# MGAL_10B043700 Endoplasmic reticulum chaperone BIP, Mytilus galloprovincialis [A0A8B6DZ82]

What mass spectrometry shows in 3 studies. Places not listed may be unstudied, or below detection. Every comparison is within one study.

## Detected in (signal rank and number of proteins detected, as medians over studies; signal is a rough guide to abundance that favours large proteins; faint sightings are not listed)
• gill; #16 of 3600 (1 study)
• oocytes; #19 of 2700 (1 study)
• hemocytes; #15 of 1100 (1 study)